**Ubr2 E3 ubiquitin-protein ligase UBR2, Mus musculus**

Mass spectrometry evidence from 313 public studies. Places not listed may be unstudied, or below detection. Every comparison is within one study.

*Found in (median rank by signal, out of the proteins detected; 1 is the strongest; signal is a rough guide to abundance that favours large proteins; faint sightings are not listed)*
- ML-1 cells	rank 310 of 7000 (1 study)
- MH22a cells	rank 340 of 6300 (1 study)
- triceps brachii muscle	rank 240 of 2000 (1 study)
- Hoxb8 progenitor cells	rank 480 of 4800 (1 study)
- spermatocytes	rank 700 of 7000 (1 study)
- LLC cells	rank 620 of 5500 (1 study)
- γδT17 cells	rank 660 of 6100 (1 study)
- skin fibroblasts	rank 630 of 5400 (1 study)
- NSC-34 cells	rank 710 of 6300 (1 study)
- cortical astrocytes	rank 760 of 6500 (1 study)
- B16 cells	rank 740 of 5600 (1 study)
- E0771 cells	rank 770 of 6000 (1 study)
- N9 microglia	rank 800 of 6300 (1 study)
- spermatogonia	rank 820 of 5900 (2 studies, 810 to 830)
- AML cells	rank 980 of 5600 (1 study)
- B16-F10 cells	rank 1200 of 7400 (1 study)
- Hoxb8-derived neutrophils	rank 870 of 3900 (1 study)
- lymph node T cells	rank 1300 of 7000 (1 study)
- Ba/F3 cells	rank 1200 of 4900 (3 studies, 1100 to 1800)
- Th17 cells	rank 1300 of 6000 (1 study)
- RAW264.7 cells (Mus musculus with Streptococcus suis)	rank 940 of 2800 (1 study)
- bone marrow neutrophils	rank 1200 of 4200 (1 study)
- NIH-3T3 cells	rank 1500 of 5800 (4 studies, 880 to 2200)
- B cells	rank 1600 of 6800 (2 studies, 890 to 2400)
- testis	rank 1500 of 5900 (7 studies, 270 to 3600)
- head	rank 1500 of 5800 (1 study)
- muscle stem cells	rank 1700 of 6900 (1 study)
- pluripotent stem cells	rank 1700 of 7000 (1 study)
- lung fibroblasts	rank 1800 of 7100 (1 study)
- T cells	rank 1800 of 6800 (2 studies, 680 to 3000)
- kidney glomerulus	rank 2100 of 8800 (1 study)
- embryo	rank 1700 of 5400 (2 studies, 980 to 2400)
- Th2 cells	rank 2000 of 7200 (2 studies, 1800 to 2100)
- activated CD4+ T cells	rank 1600 of 4600 (2 studies, 1300 to 1900)
- blood progenitor cells	rank 2200 of 8300 (1 study)
- glomeruli	rank 2400 of 9700 (1 study)
- embryo head	rank 2100 of 7400 (1 study)
- lung adenocarcinoma cells	rank 1800 of 5500 (1 study)
- BV-2 cells	rank 2000 of 6200 (3 studies, 1700 to 4400)
- round spermatids	rank 2000 of 6100 (2 studies, 1300 to 2700)
- fibroblasts	rank 2100 of 6400 (2 studies, 1900 to 2300)
- activated B cells	rank 2300 of 7800 (2 studies, 1800 to 2800)
- posterior presomitic mesoderm	rank 2300 of 7400 (1 study)
- cytotoxic T cells	rank 2200 of 6600 (5 studies, 1500 to 3300)
- mini-oocytes	rank 2100 of 6000 (1 study)
- anterior presomitic mesoderm	rank 2300 of 7500 (1 study)
- colon epithelial cells	rank 2200 of 6800 (3 studies, 1500 to 4000)
- somites	rank 2400 of 7500 (1 study)
- gastruloids	rank 2000 of 5000 (1 study)
- naive CD4+ T cells	rank 1800 of 4200 (2 studies, 1200 to 2400)
- right atrium	rank 2100 of 5500 (1 study)
- preosteoclasts	rank 2100 of 5600 (1 study)
- spinal cord stem cell cultures	rank 2000 of 4900 (1 study)
- bone marrow-derived macrophages	rank 2300 of 6300 (5 studies, 1200 to 4200)
- left atrium	rank 2100 of 5500 (1 study)
- podocytes	rank 2500 of 7400 (1 study)
- spleen B cells	rank 2200 of 5900 (2 studies, 1500 to 3000)
- reticulocytes	rank 1300 of 2000 (1 study)
- full-grown oocytes	rank 1800 of 3800 (2 studies, 1700 to 1900)
- embryonic fibroblasts	rank 2400 of 6500 (17 studies, middle half 1900 to 3100)
- pericytes	rank 2100 of 5000 (1 study)
- forearm bone	rank 2400 of 6400 (1 study)
- embryonic stem cells	rank 2200 of 5300 (20 studies, middle half 1400 to 2900)
- oocytes	rank 1800 of 3700 (3 studies, 1500 to 3700)
- femur	rank 2400 of 6200 (1 study)
- pelvis	rank 2400 of 6100 (1 study)
- primary myoblasts	rank 2400 of 6000 (1 study)
- colon (Mus musculus with Citrobacter rodentium)	rank 2100 of 4700 (1 study)
- CD8+ T cells	rank 2500 of 6700 (11 studies, middle half 2400 to 4100)
- RAW264.7 cells	rank 2200 of 4900 (3 studies, 680 to 3900)
- CGR8 cells	rank 2500 of 6000 (1 study)
- immortalized bone marrow-derived macrophages	rank 2300 of 5100 (3 studies, 1900 to 3900)
- MutuDC cells	rank 2600 of 6400 (1 study)
- diaphragm	rank 2600 of 6100 (1 study)
- marginal zone B cells	rank 2300 of 4900 (1 study)
- splenic marginal zone B cells	rank 2400 of 4900 (1 study)
- naive CD8+ T cells	rank 2300 of 4700 (2 studies, 1300 to 3300)
- liver sinusoidal endothelial cells	rank 2700 of 6500 (1 study)
- lung tumor	rank 2500 of 5500 (1 study)
- epididymal white adipose tissue	rank 2600 of 5900 (2 studies, 1700 to 3500)
- MIN6 cells	rank 3100 of 8300 (1 study)
- natural killer cells	rank 2300 of 4600 (2 studies, 1600 to 3100)
- CD4+ T cells	rank 2900 of 7100 (7 studies, 1900 to 4500)
- thalamus	rank 3300 of 8800 (1 study)
- heart	rank 2700 of 5900 (6 studies, 1200 to 4600)
- activated splenocytes	rank 2500 of 5000 (1 study)
- IMG microglial cells	rank 3200 of 7700 (2 studies, 2300 to 4000)
- cortical neurons (Mus musculus with West Nile virus)	rank 2500 of 4800 (1 study)
- liver endothelial cells	rank 2400 of 4100 (1 study)
- pancreatic islets	rank 3100 of 7000 (2 studies, 1400 to 4800)
- fetal liver HSPCs	rank 2300 of 3800 (1 study)
- pancreas	rank 3100 of 7000 (3 studies, 540 to 3400)
- alveolar macrophages	rank 2400 of 4000 (1 study)
- tenocytes	rank 2900 of 6200 (1 study)
- neuroblastoma tumor	rank 3400 of 8200 (2 studies, 3000 to 3800)
- forebrain	rank 3300 of 7600 (1 study)
- corpus callosum	rank 2500 of 4500 (1 study)
- quadriceps muscle	rank 2400 of 4000 (1 study)
- neural stem cells	rank 3000 of 6200 (2 studies, 270 to 5700)
- liver	rank 2900 of 5800 (30 studies, middle half 2600 to 3400)
- BMA3.1A7 cells	rank 2900 of 5500 (1 study)
- 8-cell embryo	rank 2400 of 3900 (2 studies, 1600 to 3300)
- bEnd.3 cells	rank 2900 of 5300 (2 studies, 2800 to 2900)
- spinal cord neural stem cells	rank 2900 of 5400 (1 study)
- immortalized macrophages	rank 2800 of 4900 (1 study)
- dorsal root ganglion	rank 3500 of 7900 (3 studies, 3000 to 4600)
- cancer-associated fibroblasts	rank 2900 of 5500 (1 study)
- retinal progenitor cells	rank 2700 of 4700 (1 study)
- nucleus pulposus	rank 2600 of 4300 (1 study)
- prefrontal cortex	rank 3200 of 6300 (2 studies, 2400 to 4000)
- cerebral cortex	rank 3300 of 6800 (3 studies, 2500 to 3900)
- Pfa1 cells	rank 2600 of 4100 (1 study)
- hippocampus	rank 3200 of 6500 (7 studies, 2600 to 4700)
- neocortex	rank 2900 of 5100 (1 study)
- right ventricle	rank 2900 of 5100 (1 study)
- late 2-cell embryo	rank 3000 of 5200 (2 studies, 2700 to 3200)
- spinal cord macrophages	rank 3800 of 8400 (1 study)
- cardiomyocytes	rank 3200 of 5800 (2 studies, 2600 to 3700)
- striatum	rank 3400 of 6500 (3 studies, 2300 to 4000)
- lung neutrophils	rank 2600 of 3800 (1 study)
- C2C12 cells	rank 3300 of 6100 (2 studies, 2600 to 3900)
- heart left ventricle	rank 3000 of 5000 (3 studies, 930 to 3200)
- primary neurons	rank 4100 of 9200 (1 study)
- CLU177 cells	rank 2700 of 4100 (1 study)
- Neuro-2a cells	rank 3600 of 7200 (2 studies, 2800 to 4500)
- morula	rank 2800 of 4300 (2 studies, 2100 to 3500)
- kidney medullary cells	rank 2800 of 4200 (1 study)
- brain	rank 3600 of 7100 (10 studies, middle half 3200 to 4100)
- Paneth cells (Mus musculus with Salmonella enterica)	rank 2900 of 4600 (1 study)
- brown adipose tissue	rank 3400 of 6300 (2 studies, 2300 to 4500)
- Hepa 1-6 cells	rank 3800 of 7800 (1 study)
- J774A.1 cells	rank 3300 of 5900 (1 study)
- kidney	rank 3600 of 6700 (7 studies, 1500 to 5400)
- left ventricle	rank 3100 of 4900 (1 study)
- mast cells	rank 3600 of 6600 (1 study)
- spleen	rank 3900 of 7800 (8 studies, middle half 3200 to 4400)
- Paneth cells	rank 3000 of 4600 (1 study)
- MII oocytes	rank 3300 of 5200 (2 studies, 3200 to 3300)
- bone marrow pro/pre-B cells	rank 2900 of 4200 (1 study)
- cecum	rank 2900 of 4200 (1 study)
- late 1-cell embryo	rank 3300 of 5200 (2 studies, 3200 to 3300)
- midbrain	rank 3200 of 5100 (1 study)
- subcutaneous adipose tissue	rank 4300 of 8700 (1 study)
- iKras PDAC cells	rank 3300 of 5100 (1 study)
- visceral adipose tissue	rank 4300 of 8700 (1 study)
- cortical neurons	rank 3700 of 6500 (4 studies, 1500 to 4800)
- skeletal muscle	rank 3600 of 6200 (2 studies, 2000 to 5300)
- cerebellum	rank 3800 of 6600 (3 studies, 3700 to 4800)
- hypothalamus	rank 3900 of 7100 (2 studies, 3300 to 4500)
- mIMCD3 cells	rank 3500 of 5400 (1 study)
- small cell lung cancer cells	rank 3700 of 5700 (1 study)
- glomerulus	rank 3400 of 5000 (2 studies, 2800 to 4100)
- bone marrow	rank 4300 of 7600 (2 studies, 3500 to 5100)
- proximal colon	rank 3800 of 5900 (1 study)
- lung	rank 4200 of 7000 (9 studies, middle half 3700 to 4300)
- hematopoietic progenitor cells	rank 4100 of 6600 (1 study)
- pancreatic cancer cells	rank 4200 of 7100 (1 study)
- LM3 cells	rank 3800 of 5800 (1 study)
- microglia	rank 4100 of 6600 (4 studies, 3900 to 4300)
- paw skin	rank 4200 of 6900 (2 studies)
- hepatoma cells	rank 4700 of 8600 (1 study)
- distal colon	rank 3900 of 6000 (1 study)
- sciatic nerve	rank 4300 of 7000 (3 studies, 4300 to 4500)
- bone marrow inflammatory monocytes	rank 4200 of 6700 (1 study)
- colon	rank 4900 of 8800 (3 studies, 4500 to 5100)
- peritoneal macrophages	rank 4300 of 6800 (1 study)
- cultured microglia	rank 4400 of 7000 (1 study)
- ovary	rank 4300 of 6900 (2 studies, 3500 to 5200)
- gonadal white adipocytes	rank 4600 of 7600 (1 study)
- small intestine	rank 4400 of 6900 (1 study)
- thymus	rank 4700 of 7900 (2 studies, 4000 to 5400)
- thoracic aorta	rank 4800 of 7900 (1 study)
- intestinal epithelial cells	rank 4600 of 7300 (1 study)
- hippocampal neurons	rank 4800 of 8000 (1 study)
- intestine	rank 5100 of 8000 (1 study)
- large intestine	rank 4900 of 7300 (1 study)
- stomach	rank 5100 of 7700 (2 studies, 4600 to 5600)

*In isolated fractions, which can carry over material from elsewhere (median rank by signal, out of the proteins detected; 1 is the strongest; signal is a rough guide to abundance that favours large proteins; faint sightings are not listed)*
- pluripotent stem cells, chromatin	rank 340 of 5600 (1 study)
- primary myoblasts, cytoplasm	rank 690 of 3800 (1 study)
- gastrocnemius muscle, soluble fraction	rank 940 of 4300 (1 study)
- embryonic stem cells, chromatin	rank 1400 of 7900 (1 study)
- embryonic stem cells, nucleus	rank 1100 of 4200 (1 study)

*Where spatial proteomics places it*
- cytosol (UniProt gives nucleus and chromosome)	E14TG2a cells
- cytoplasm (UniProt gives nucleus and chromosome)	liver

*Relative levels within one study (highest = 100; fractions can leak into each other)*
- left atrium 100, right atrium 98, right ventricle 38, left ventricle 29
- dorsal root ganglion 100, sciatic nerve 51, paw skin 50, dorsal spinal cord 42
- fractions of neural stem cells: cytosol 100, whole 53, nucleus 18

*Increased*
- activated vs naive [primary B cells from mouse lymph nodes]: 1.8-fold (n=3)
- LPS and IL-4 (24 h) vs naive [CD19+ B cells sorted from lymph nodes of adult C57BL/6 mice]: 1.5-fold (n=3)
- anti-CD40 + IL-4 (40 h) vs naive [B cells purified from lymph nodes of adult C57BL/6 mice]: 1.7-fold (n=3)
- anti-IgM + anti-CD40 (40 h) vs naive [B cells purified from lymph nodes of adult C57BL/6 mice]: 1.7-fold (n=3)
- anti-IgM + anti-CD40 + IL-4 (40 h) vs naive [B cells purified from lymph nodes of adult C57BL/6 mice]: 1.6-fold (n=3)
- anti-IgM + IL-4 (40 h) vs naive [B cells purified from lymph nodes of adult C57BL/6 mice]: 1.7-fold (n=3)
- heterozygous Chchd10 mutant knock-in vs wild type [heart tissue of mice]: 1.4-fold (n=4)
- Foxn1 overexpression vs GFP control, both in normoxia [cultured mouse keratinocytes co-cultured with dermal fibroblasts]: 1.6-fold
- beta-cell Vps41 knockout vs floxed control [pancreatic islets of female mice]: 1.7-fold (n=3)

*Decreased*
- quizartinib (24 h) vs untreated [mouse Ba/F3 cells expressing FLT3-ITD with the insertion in the juxtamembrane domain]: 2.7-fold (n=4)
- DSS colitis day 80 vs healthy [decellularized extracellular matrix of colon from mice]: 1.6-fold (n=5)
- oxaliplatin (50 uM, 48 h) vs vehicle [cultured dorsal root ganglion explants of adult wild-type mice]: 1.5-fold (n=4)
- CYLD-deficient vs wild-type, day 3 of reprogramming [mouse embryonic fibroblasts and early iPSC colonies during reprogramming with Yamanaka factors]: 1.6-fold (n=3)
- CYLD-deficient vs wild-type, day 4 of reprogramming [mouse embryonic fibroblasts and early iPSC colonies during reprogramming with Yamanaka factors]: 1.7-fold (n=3)
- dTAG-V1 (24 h) vs DMSO [ZFP143-FKBP knock-in E14 mouse embryonic stem cells]: 2.2-fold (n=4)
- 120 h vs 0 h [mouse embryonic stem cell-derived gastruloids]: 1.6-fold (n=3)
- 96 h vs 0 h [mouse embryonic stem cell-derived gastruloids]: 1.6-fold (n=3)
- 4 weeks vs 1 week of age [kidney of C57BL/6J mice]: 1.5-fold (n=10)
- IL-4 vs untreated [cultured primary mouse mast cells]: 1.6-fold (n=4)
- IgE and IL-4 vs untreated [cultured primary mouse mast cells]: 1.8-fold (n=4)
- IgE, IL-4 and IL-33 vs untreated [cultured primary mouse mast cells]: 1.8-fold (n=4)
- osmotic stress (sucrose 450 mosm/L, 24 h) vs control medium, both Bpgm knockdown [mouse embryonic fibroblast (MEF) cells]: 1.8-fold (n=5)
- exercise training vs sedentary [triceps muscle of mice]: 5.3-fold (n=5)

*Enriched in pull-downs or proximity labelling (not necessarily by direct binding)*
- wild-type bait pull-down vs control pull-down [affinity pull-downs from cultured mouse cells]: quantified only in wild-type bait (n=3)
- KLF5 antibody pull-down vs IgG control [anti-KLF5 and control IgG immunoprecipitations from mouse E14 embryonic stem cells]: quantified only in ESC KLF5 (n=3)
- BMAL1 pull-down vs IgG control, ZT7 [chromatin immunoprecipitates from formaldehyde-crosslinked liver of C57BL/6N mice]: quantified only in BMAL1 ZT7 (n=4)
- Avi-PLEKHS1 pull-down vs untagged control pull-down, Pten wild type [streptavidin pull-downs from prostate of mice]: 2.2-fold (n=2)
- KLF5 antibody pull-down vs IgG control [anti-KLF5 and control IgG immunoprecipitations from mouse trophoblast stem cells]: quantified only in TSC KLF5 (n=3)

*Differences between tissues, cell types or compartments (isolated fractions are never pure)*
- MoVes vs large EVs [extracellular vesicles from mouse 4T1 breast cancer cells]: 2.5-fold lower (n=3)
- GFP-positive interneurons vs GFP-negative cells, both sham [Mus musculus]: 4.3-fold higher (n=6)
- dorsal spinal cord vs dorsal root ganglia [Mus musculus]: 2.4-fold lower (n=6)
- BFP-positive vs reporter-negative cells [FACS-sorted cells from mouse embryonic stem cell-derived gastruloids]: 1.6-fold higher (n=3)
- left atrium vs left ventricle [heart tissue of mice]: 3.1-fold higher (n=3)
- nucleus vs cytosol [mouse neural stem cells]: 5.7-fold lower (n=4)
- right atrium vs right ventricle [heart tissue of mice]: 2.5-fold higher (n=3)